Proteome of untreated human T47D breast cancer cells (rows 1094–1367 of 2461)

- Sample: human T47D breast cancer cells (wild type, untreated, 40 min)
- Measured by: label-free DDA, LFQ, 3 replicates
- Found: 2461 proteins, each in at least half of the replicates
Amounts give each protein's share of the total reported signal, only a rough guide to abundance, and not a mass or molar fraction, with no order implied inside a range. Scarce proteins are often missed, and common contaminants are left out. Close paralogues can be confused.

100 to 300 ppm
ALAD; ATAD3A/ATAD3B; CARS1; CD2AP; CMBL; CNOT1; COX7C; DCUN1D1; DHX29; DNAJA2; EIF3H; EPS8L2; GNPDA1; GOLGA2; GRHPR; IDH3B; MAT2B; MRPS27; MRPS34.
MTREX; NCSTN; PLS1; PRKAR1A; PRRC1; PSMG1; RAB13; RABL6; RNH1; RPA1; SEC22B; SEC23A; SEPHS1; SKIC8; SNX5; SYAP1; UGP2; VTA1.

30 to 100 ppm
A0A1W2PNV4 (Actin-related protein 2/3 complex subunit 1A); ACBD3; ADSL; AK4; ALDH3A2; AP2S1; AP3M1; ARFGAP2; ARHGAP35; ATOX1; ATP5IF1; ATP5ME; ATP5MK; ATP6V0D1; ATP6V1G1; ATP6V1H; ATXN10; BAG6; BROX; BTF3; BUB3; BZW1.
CANT1; CAP2; CBX3; CCAR1; CDK5RAP3; CISD1; CLIC4; CLINT1; CLNS1A; CLUH; CMAS; COMMD9; COPS4; CPD; CPSF6; CTBP1; CUL2; CYB5A; DAZAP1; DBNL; DDAH1; DDX18.
DDX19A; DDX23; DDX24; DDX50; DHRS7; DLG1; DNAJC13; DNAJC8; DPP7; DTYMK; DUSP3; DYNLT1; EARS2; EHD4; EHHADH; EIF1AX/EIF1AY; ELAPOR1; EMC1; EML2; ENOPH1; EPB41L1; EPS15L1.
EPS8L1; ESRP1; EXOC2; EXOC4; F11R; FAM162A; G3BP2; GALE; GMPPA; GOLGA4; GRB2; GRSF1; GUSB; GYG1; H1-10; HCFC1; HID1; HINT2; HNRNPH3; HNRNPUL1; ILVBL; IPO4.
ISOC1; ITGB1; KDM1A; KIFBP; KPNA4; LAMP2; LAMTOR5; LMNB2; LRRC47; LSG1; LUC7L2; LUC7L3; LYPLAL1; MAGOHB; MAN2B1; MANF; MAP4; MESD; MLEC; MOV10; MPC2; MRPL11.
MRPL19; MRPL23; MRPL3; MRPL4; MRPL44; MRPL49; MRPS23; MRPS7; MRPS9; MTAP; MTHFD2; MX1; MYBBP1A; MYH10; NAA15; NAGK; NCAM2; NCKAP1; NDUFA6; NDUFA9; NDUFAF2; NDUFS2.
NDUFS3; NEDD4; NIPSNAP2; NIT1; NLN; NLRP2; NOL3; NOLC1; NPLOC4; NSFL1C; NTPCR; OAS3; OCIAD1; OGA; OS9; PACS1; PAFAH1B1; PAIP1; PARD6B; PAXX; PC; PCBD1.
PDCD10; PDCD5; PDLIM5; PDS5B; PDZK1/PDZK1P1; PFDN1; PFDN2; PGM2; PGRMC1; PICALM; PIGT; PLXNB2; PMPCB; PNN; POLDIP2; PPCS; PPP1R7; PPP2R5D; PPP6C; PRXL2A; PSMB7; PTRH2.
PWP1; RAB3D; RANBP1; RBM25; RBM4/RBM4B; RBM8A; RCC2; RDH11; REEP6; REXO2; RPA3; RRAS; SAMHD1; SCYL1; SDHB; SEC16A; SEPTIN8; SF3B4; SH3GLB2; SHMT1; SLC25A4; SMC1A.
SMS; SNAP29; SNCG; SNRPA; SNRPD2; SON; SORL1; SPCS2; SPTLC2; SRPRB; SSH3; SSR1; ST14; STK24; TBCE; TCEA1; TCERG1; TFAM; THYN1; TIAL1; TMED3; TMEM263.
TMX1; TPP1; TRMT112; TSN; TTC1; UBA2; UBA6; UBTF; UQCRQ; USP10; USP15; VPS13C; VPS26A; WDR36; XPNPEP1; XRN2; ZMPSTE24.